GTP-binding nuclear protein Ran (RGD1306195), Rattus norvegicus [Q66H11]

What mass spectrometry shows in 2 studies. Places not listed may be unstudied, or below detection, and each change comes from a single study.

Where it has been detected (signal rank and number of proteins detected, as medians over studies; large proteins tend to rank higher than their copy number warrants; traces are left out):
- R28 cells	#400 of 4200 (1 study)
- testis	#2400 of 5600 (1 study)

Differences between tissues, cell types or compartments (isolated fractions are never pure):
- Rattus norvegicus | testis vs kidney | quantified only in testis (n=4)